Title: Plasmodium falciparum day-9 gametocytes: DPL deletion versus wild type (rows 1–255 of 767)

Wild-type and PfDPL-deleted gametocytes were compared on day 9 of development in cultured human red blood cells. PfDPL is a cryptochrome-like protein regulated by the GID/CTLH E3 ubiquitin ligase. The study proposes that it controls an early male-specific expression program.

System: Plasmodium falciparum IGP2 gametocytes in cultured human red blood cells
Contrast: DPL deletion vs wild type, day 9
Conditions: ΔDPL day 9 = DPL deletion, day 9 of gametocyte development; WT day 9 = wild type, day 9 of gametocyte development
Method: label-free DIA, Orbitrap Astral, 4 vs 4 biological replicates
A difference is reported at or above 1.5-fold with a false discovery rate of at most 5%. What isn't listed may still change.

Of 4614 proteins tested, 233 were higher and 534 lower in “ΔDPL day 9” than in “WT day 9”.

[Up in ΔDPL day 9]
symbol	protein_name	fold	q
PF3D7_0530000	Uncharacterized protein	13-fold	3e-06
PF3D7_1401400	Early transcribed membrane protein 14.1	2.8-fold	1e-07
PF3D7_1366100	DIP13 homolog, putative	2.8-fold	3e-05
PF3D7_1235100	Hyaluronan/mRNA-binding protein domain-containing protein	2.8-fold	5e-05
PF3D7_1102800	Early transcribed membrane protein 11.2	2.8-fold	0.007
PF3D7_1035400	Merozoite surface protein 3	2.8-fold	0.0004
PF10_0343	S-antigen protein	2.8-fold	0.005
PF3D7_0320000	Protein phosphatase inhibitor 2	2.7-fold	5e-05
PF3D7_1461300	40S ribosomal protein S28e, putative	2.6-fold	1e-07
PF3D7_0202500	Early transcribed membrane protein 2	2.6-fold	1e-08
PF3D7_1001500	Early transcribed membrane protein 10.1	2.5-fold	3e-08
PF3D7_1139500.1	AAA family ATPase, putative	2.5-fold	2e-10
PF3D7_1435300	glutamate synthase (NADH)	2.5-fold	2e-10
PF3D7_0731300	Plasmodium RESA N-terminal domain-containing protein	2.4-fold	0.0004
PF3D7_0108500	ELM2 domain-containing protein	2.4-fold	0.0001
PF3D7_1479200	Plasmodium RESA N-terminal domain-containing protein	2.4-fold	0.0002
PF3D7_0627200	Calmodulin	2.2-fold	0.0006
PF3D7_0731200	Uncharacterized protein	2.2-fold	0.009
PF3D7_1220000	Zinc finger protein, putative	2.2-fold	6e-10
PF3D7_0102200	Ring-infected erythrocyte surface antigen	2.2-fold	6e-10
PF3D7_0825900	Uncharacterized protein	2.2-fold	6e-10
PF3D7_1479000	Acyl-CoA synthetase	2.2-fold	1e-05
PF3D7_0509500	ERCC4 domain-containing protein, putative	2.2-fold	0.002
PF3D7_1144000	40S ribosomal protein S21	2.2-fold	3e-06
PF3D7_1020300	Cytoplasmic dynein intermediate chain, putative	2.2-fold	5e-09
PF3D7_0906400	Dynein intermediate light chain, putative	2.2-fold	8e-10
PF3D7_1102700	Early transcribed membrane protein 11.1	2.2-fold	2e-05
PF3D7_0323800	Uncharacterized protein	2.1-fold	2e-09
PF3D7_0818600	BEM46-like protein, putative	2.1-fold	8e-06
PF3D7_1447100	Uncharacterized protein	2.1-fold	0.0004
PF3D7_1009100	Uncharacterized protein	2.1-fold	0.04
MAL7P1.162	Dynein heavy chain-like protein 1	2.1-fold	1e-09
RPS2	Small ribosomal subunit protein uS2	2.1-fold	2e-07
PF3D7_1001100.1	Acyl-CoA binding protein, isoform 1, ACBP1	2.1-fold	0.0006
PF3D7_0220000	Circumsporozoite protein	2.1-fold	2e-08
PF3D7_1453100	Dynactin subunit 4	2.1-fold	1e-08
ZIP1	Zinc transporter ZIP1	2.1-fold	0.05
MCA1	Metacaspase-1	2.1-fold	0.005
PF3D7_1036300	Duffy binding-like merozoite surface protein 2	2.1-fold	0.0003
PF3D7_1366400	Rhoptry protein RHOP148	2-fold	6e-08
PF3D7_1141800	EELM2 domain-containing protein, putative	2-fold	9e-08
PF3D7_0517600	F-actin-capping protein subunit beta	2-fold	2e-08
PF3D7_0513000	Uncharacterized protein	2-fold	3e-09
PF3D7_1251000	HSP20-like chaperone, putative	2-fold	1e-05
PF3D7_1218800	Secreted ookinete protein, putative	2-fold	4e-08
PF3D7_0730800.1	Uncharacterized protein	2-fold	0.0002
PF3D7_0516500	Major facilitator superfamily domain-containing protein, putative	2-fold	0.005
PF3D7_0723200	DUF8019 domain-containing protein	2-fold	7e-06
PF3D7_1238000	COPI associated protein, putative	1.9-fold	2e-05
PF3D7_0618200	Uncharacterized protein	1.9-fold	3e-06
PF3D7_0301800	Plasmodium RESA N-terminal domain-containing protein	1.9-fold	0.004
PF3D7_0501500	Rhoptry-associated protein 3	1.9-fold	9e-07
PF3D7_1251100	Uncharacterized protein	1.9-fold	0.04
PF3D7_1467000	Magnesium transporter, putative	1.9-fold	7e-08
PF3D7_0515600	Uncharacterized protein	1.9-fold	3e-09
PF3D7_0113000	Glutamic acid-rich protein GARP	1.9-fold	0.01
PF3D7_1348000	Uncharacterized protein	1.9-fold	1e-08
PF3D7_1118900	Uncharacterized protein	1.9-fold	6e-08
PF3D7_0310400	N-acetylgalactosaminide beta-1,3-galactosyltransferase	1.9-fold	3e-05
PF3D7_1402500	Ribosomal protein S27a, putative	1.9-fold	0.003
PF3D7_1203100	Uncharacterized protein	1.9-fold	4e-06
PF3D7_1128300	ATP-dependent 6-phosphofructokinase	1.9-fold	4e-09
PF3D7_1019300	Zinc finger protein, putative	1.9-fold	8e-06
PF3D7_1346000	Dynactin subunit 2, putative	1.8-fold	1e-08
ENO	Enolase	1.8-fold	5e-09
PF3D7_1106900	Uncharacterized protein	1.8-fold	2e-07
PF3D7_1149200	Ring-infected erythrocyte surface antigen	1.8-fold	7e-07
PF3D7_1441100	KS1 protein	1.8-fold	0.0003
PF3D7_1461000	Checkpoint protein	1.8-fold	1e-06
PF3D7_0728200	Actin-like protein, putative	1.8-fold	2e-07
PF3D7_0612500	Uncharacterized protein	1.8-fold	0.05
PF3D7_1340500	DIX domain-containing protein	1.8-fold	3e-08
PF3D7_1319900	Uncharacterized protein	1.8-fold	7e-09
PF3D7_0509900	Uncharacterized protein	1.8-fold	5e-07
PF3D7_1224700	Uncharacterized protein	1.8-fold	0.0004
PF3D7_1411000.2	Uncharacterized protein	1.8-fold	1e-05
PF3D7_1305800	Uncharacterized protein	1.8-fold	8e-05
PF3D7_0219300	Uncharacterized protein	1.8-fold	0.006
PF3D7_1222600	AP2 domain transcription factor AP2-G	1.8-fold	7e-05
PF3D7_0103800	Actin-related protein	1.8-fold	4e-08
PF3D7_1200500	Rifin	1.8-fold	0.03
PF3D7_1301600	Erythrocyte binding antigen-140	1.8-fold	0.0004
PF3D7_0528500	F-actin-capping protein subunit alpha	1.8-fold	1e-07
PF3D7_1416500	Glutamate dehydrogenase	1.8-fold	2e-05
PF3D7_0723500	Dynactin subunit 5	1.8-fold	1e-08
PF3D7_1020400	rRNA (Cytosine-C(5))-methyltransferase, putative	1.7-fold	4e-05
PF3D7_1240100	Early transcribed membrane protein 12	1.7-fold	0.03
PFS47	Female gametocyte surface protein P47	1.7-fold	9e-08
PF3D7_1204100	Uncharacterized protein	1.7-fold	7e-06
PF3D7_0319800	Uncharacterized protein	1.7-fold	1e-06
PF3D7_1201200	Plasmodium RESA N-terminal domain-containing protein	1.7-fold	0.009
PF14_0013	Uncharacterized J domain-containing protein PF3D7_1401100	1.7-fold	9e-06
PF3D7_0731500	Erythrocyte binding antigen-175	1.7-fold	7e-05
PF3D7_1452000	Rhoptry neck protein 2	1.7-fold	1e-05
PF3D7_1204200	Uncharacterized protein	1.7-fold	3e-05
PF3D7_0801700	Sentrin-specific protease 2, putative	1.7-fold	6e-06
PF3D7_0409600	Replication protein A1, large subunit	1.7-fold	1e-08
PF3D7_1238400	Uncharacterized protein	1.7-fold	2e-06
PF3D7_0804300	Zinc finger protein, putative	1.7-fold	2e-05
PF3D7_1410400	Rhoptry-associated protein 1	1.7-fold	2e-07
PF3D7_1208500	Uncharacterized protein	1.7-fold	2e-06
PF3D7_0308100	Zinc finger protein, putative	1.7-fold	0.0001
PFD0985w	AP2/ERF domain-containing protein PFD0985w	1.7-fold	0.0003
PF3D7_1343100	Uncharacterized protein	1.7-fold	0.01
PF3D7_0310300	Phosphoglycerate mutase, putative	1.7-fold	2e-08
PF3D7_1354000	Uncharacterized protein	1.7-fold	6e-06
PF3D7_0813100	Uncharacterized protein	1.7-fold	0.0005
PF3D7_0405900	Apical sushi protein	1.7-fold	7e-05
PF3D7_1430000	Ion transport domain-containing protein	1.7-fold	0.0008
PF3D7_1416400	Uncharacterized protein	1.7-fold	2e-08
PF3D7_1405000	Uncharacterized protein	1.7-fold	3e-07
PF3D7_0814300	AAA family ATPase, putative	1.7-fold	2e-06
PF3D7_1221900	Uncharacterized protein	1.7-fold	0.0001
PF3D7_0803600.1	GRAM domain-containing protein	1.7-fold	9e-07
PF3D7_0819700	Uncharacterized protein	1.7-fold	0.006
PF3D7_1435500	Clathrin light chain	1.7-fold	8e-08
PF3D7_0628500	Uncharacterized protein	1.7-fold	0.0001
PF3D7_0201700	DnaJ protein, putative	1.7-fold	0.003
PF3D7_1238200	ADF-H domain-containing protein	1.7-fold	5e-06
PF3D7_0307600	Uncharacterized protein	1.7-fold	6e-05
PF3D7_1206500	Tat binding protein 1(TBP-1)-interacting protein, putative	1.7-fold	1e-06
PF3D7_1447200	Transcription initiation factor IIF subunit alpha	1.7-fold	1e-06
PF3D7_0828600	Folate transporter 1	1.7-fold	0.03
PF3D7_0419300	Uncharacterized protein	1.7-fold	0.02
PF3D7_1423300	Serine/threonine-protein phosphatase	1.7-fold	1e-06
PF3D7_1475300		1.6-fold	0.03
PF3D7_0935600	Gametocytogenesis-implicated protein	1.6-fold	7e-06

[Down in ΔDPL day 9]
symbol	name	fold	q
PF3D7_1426400	MORN repeat-containing protein 5	19-fold	1e-06
PF3D7_0513600	Deoxyribodipyrimidine photo-lyase	17-fold	7e-13
PF3D7_0523500	Dynein light chain Tctex-type, putative	13-fold	8e-07
PF3D7_1347800	Leucine-rich repeat protein	12-fold	6e-06
PF3D7_1147100	Dynein light chain, putative	11-fold	2e-10
PF3D7_1416000	Uncharacterized protein	11-fold	7e-12
PF3D7_1016100	Uncharacterized protein	11-fold	9e-09
PF3D7_1228100	Leucine-rich repeat protein	10-fold	3e-09
PF3D7_1204000	Uncharacterized protein	10-fold	1e-10
tlp1	Thioredoxin-like protein	10-fold	8e-11
PF3D7_1413000	Myb-like domain-containing protein	10-fold	7e-13
PF3D7_0627000	Uncharacterized protein	10-fold	2e-06
PF3D7_0820600	Uncharacterized protein	10-fold	5e-10
PF3D7_0729800	Dynein light chain, putative	9.9-fold	3e-08
PF3D7_1007100	Roadblock/LC7 domain-containing protein, putative	9.8-fold	1e-11
PF3D7_1464300	Uncharacterized protein	9.8-fold	7e-11
PF3D7_0609500	VWFA domain-containing protein	9.8-fold	1e-12
PF3D7_1018100	Uncharacterized protein	9.7-fold	1e-09
PF3D7_1462600	Uncharacterized protein	9.6-fold	1e-11
PF3D7_1112900	Uncharacterized protein	9.5-fold	5e-11
PF3D7_1127700	Uncharacterized protein	9.5-fold	2e-09
PF3D7_1107900	Mechanosensitive ion channel protein, putative	9.5-fold	1e-12
PF3D7_0923500	Cyclin-dependent kinases regulatory subunit	9.5-fold	3e-10
PF3D7_1010400	MORN repeat protein, putative	9.5-fold	8e-09
PF3D7_1212300	WD repeat-containing protein, putative	9.4-fold	1e-11
MAL8P1.12	Uncharacterized protein MAL8P1.12	9.3-fold	7e-13
PF3D7_1348800	E1-E2 ATPase, putative	9.3-fold	7e-13
PF3D7_1014800	EF-hand domain-containing protein	9.3-fold	4e-11
PF3D7_1025500	Uncharacterized protein	9.3-fold	2e-11
PF3D7_1141500	Uncharacterized protein	9.2-fold	5e-10
PF3D7_1107600	Uncharacterized protein	9.2-fold	3e-12
PF3D7_1104600	Radial spoke head protein, putative	9.2-fold	6e-11
PF3D7_1420800	Dynein light chain, putative	9.2-fold	2e-11
PF3D7_0718000	Dynein heavy chain, putative	9.2-fold	7e-13
PF3D7_1303900	GINS subunit domain-containing protein	9.2-fold	5e-10
PF3D7_1425500	RIIa domain-containing protein	9.2-fold	1e-09
PF3D7_1403500	Dynein light chain, putative	9.2-fold	1e-09
PF3D7_1448200	Condensin-2 complex subunit G2, putative	9.1-fold	3e-12
PF3D7_1202300	Dynein heavy chain, putative	9.1-fold	7e-13
PF3D7_0922000	Dynein intermediate chain, putative	9.1-fold	3e-11
PF3D7_1023600	DUF4200 domain-containing protein	9.1-fold	9e-13
PF3D7_0204400	Dynein light chain, putative	9.1-fold	1e-11
PF3D7_0615500	Cyclin-dependent kinase 2 homolog	9.1-fold	7e-12
PF3D7_1465600	Plasmepsin 8	9.1-fold	2e-11
PF3D7_0305800	P-loop containing nucleoside triphosphate hydrolase, putative	8.9-fold	7e-13
PF3D7_1235800	Uncharacterized protein	8.9-fold	1e-12
PF3D7_0819800	Uncharacterized protein	8.9-fold	1e-11
PF3D7_0205200	MORN repeat protein, putative	8.9-fold	1e-10
PF3D7_0905600	Cilia- and flagella-associated protein 251	8.8-fold	5e-11
PF3D7_0905300	Dynein heavy chain, putative	8.8-fold	7e-13
PF3D7_1465800	Dynein beta chain, putative	8.7-fold	1e-12
PF3D7_1307400	Uncharacterized protein	8.7-fold	4e-11
PF3D7_1237300	Leucine-rich repeat protein	8.7-fold	1e-10
PF11_0240	Dynein heavy chain-like protein 2	8.7-fold	7e-13
PF3D7_0927500	Dynein light chain, putative	8.7-fold	4e-07
PF3D7_0714100	Cilia- and flagella-associated protein 91	8.6-fold	2e-12
PF3D7_1037800	Dynein intermediate chain, putative	8.6-fold	1e-11
PF3D7_0322600	G domain-containing protein	8.5-fold	5e-11
PF3D7_1023100	Dynein heavy chain, putative	8.5-fold	7e-13
PF3D7_1014200	Male gamete fusion factor HAP2, putative	8.4-fold	6e-09
PF3D7_1406500	WD repeat-containing protein 65, putative	8.4-fold	7e-13
PF3D7_1137600	Uncharacterized protein	8.4-fold	4e-11
PFS230P	Male gametocyte surface protein P230p	8.4-fold	7e-13
PF3D7_0307900	Uncharacterized protein	8.4-fold	2e-12
PF3D7_0418000	Uncharacterized protein	8.4-fold	3e-12
PF3D7_1207800	Uncharacterized protein	8.3-fold	7e-11
PF3D7_1357300	Dynein light chain	8.3-fold	1e-08
PF3D7_1215800	Radial spoke head protein 9 homolog	8.2-fold	1e-11
PF3D7_1023700	Uncharacterized protein	8.2-fold	7e-13
PF3D7_0620600	Uncharacterized protein	8.2-fold	3e-06
PF3D7_0204000	Condensin-2 complex subunit H2, putative	8.1-fold	5e-09
PF3D7_0605400	Calcium-binding protein, putative	8.1-fold	2e-10
PF3D7_1122600	CFAP65-like ninth Ig-like domain-containing protein	8.1-fold	1e-11
PF3D7_1135600	Condensin-2 complex subunit D3, putative	8-fold	4e-11
PF3D7_1433200	Uncharacterized protein	8-fold	3e-10
PF3D7_1104500	WD repeat-containing protein, putative	7.9-fold	1e-12
PF3D7_0715100	c-Myc-binding protein, putative	7.9-fold	5e-09
PF3D7_1137900	Uncharacterized protein	7.9-fold	1e-12
PF3D7_1146700	Kinesin-like protein	7.8-fold	1e-11
PF3D7_1335500	DNA replication complex GINS protein, putative	7.8-fold	2e-09
PF3D7_0931600	Cilia- and flagella-associated protein 299	7.8-fold	6e-09
PF3D7_1146500	Leucine-rich repeat protein	7.8-fold	5e-11
PF3D7_0521100	Uncharacterized protein	7.8-fold	1e-11
PF3D7_0315300	Uncharacterized protein	7.7-fold	2e-09
PF3D7_0415200	Uncharacterized protein	7.7-fold	2e-10
PF3D7_1444200	Calmodulin	7.6-fold	3e-12
PF3D7_1114000	Dynein light chain Tctex-type, putative	7.6-fold	1e-10
PF3D7_0809700	RuvB-like helicase	7.6-fold	9e-13
PF3D7_1440600	Protein SOC3, putative	7.6-fold	9e-13
PF07_0014	Leucine-rich repeat and coiled-coil domain-containing protein PF3D7_0703800	7.5-fold	1e-12
PF3D7_1439200	Uncharacterized protein	7.5-fold	1e-09
PF3D7_1456400	Uncharacterized protein	7.4-fold	2e-12
PF3D7_1426300	Dynein intermediate chain, putative	7.4-fold	2e-12
PF3D7_1227500	Protein SOC2, putative	7.3-fold	5e-12
PF3D7_0708200	Uncharacterized protein	7.2-fold	3e-08
PF3D7_1026400	Cell division cycle protein 20 homolog, putative	7.1-fold	9e-06
PF3D7_1228300	non-specific serine/threonine protein kinase	7-fold	3e-10
PF3D7_1462500	CH-like domain-containing protein	7-fold	1e-09
PF11_0213	Uncharacterized protein PF3D7_1120600	7-fold	1e-11
PF3D7_1315100	Serine/threonine protein kinase PK9	7-fold	3e-07
PF3D7_0933800	Tubulin delta chain	7-fold	7e-08
PF3D7_0419000	Uncharacterized protein	6.9-fold	6e-10
PF3D7_1326200	Uncharacterized protein	6.9-fold	7e-07
PF3D7_0605600	nucleoside-diphosphate kinase	6.8-fold	2e-10
PF3D7_1235000	PIH1 domain-containing protein, putative	6.8-fold	1e-08
PF3D7_1020600	Uncharacterized protein	6.8-fold	4e-10
PF3D7_0318400	Uncharacterized protein	6.7-fold	2e-11
PF3D7_1103900	RIIa domain-containing protein	6.7-fold	3e-06
PF3D7_0414500	RNA-binding protein, putative	6.7-fold	2e-11
PF3D7_0421700	Uncharacterized protein	6.6-fold	2e-12
PF3D7_1444100	MSP domain-containing protein	6.5-fold	1e-12
PF3D7_0822500	Dynein axonemal light chain 1	6.5-fold	1e-12
PF3D7_0510000	Uncharacterized protein	6.5-fold	6e-09
PF3D7_0420500	Tyrosine-protein phosphatase domain-containing protein	6.4-fold	3e-11
MAL13P1.147	Uncharacterized protein MAL13P1.147	6.3-fold	2e-07
PF3D7_0724500	Uncharacterized protein	6.3-fold	2e-08
PF3D7_0509200	Leucine-rich repeat protein	6.3-fold	5e-09
PF3D7_1325300	Uncharacterized protein	6.2-fold	3e-09
PF3D7_1319200	Uncharacterized protein	6.2-fold	2e-10
PF3D7_1412200	MORN repeat protein	6.2-fold	2e-07
PF3D7_1407700	Uncharacterized protein	6.1-fold	7e-06
PF3D7_1438800	OST-HTH associated domain protein, putative	6.1-fold	1e-09
PF3D7_1348700	Cilia- and flagella-associated protein 52	6.1-fold	1e-12
PF3D7_0927400	Uncharacterized protein	6.1-fold	5e-10
PF3D7_0925000	Uncharacterized protein	6-fold	5e-05
PF3D7_0931700	PIH1 domain-containing protein, putative	6-fold	2e-08
PF3D7_1468300	Leucine-rich repeat-containing protein 51	6-fold	7e-08
PF3D7_1403400	Dynein regulatory complex protein 1 C-terminal domain-containing protein	6-fold	8e-12

Reduced proteins include male gametocyte and flagellum proteins such as MORN repeat-containing protein 5, axonemal dynein light chains and leucine-rich repeat proteins, together with the deleted photolyase-like protein. Merozoite surface protein 3, S-antigen, RESA and early transcribed membrane proteins are higher. Because the deletion line at day 9 still resembles early wild-type gametocytes, part of the difference may reflect a less mature or less pure sexual population.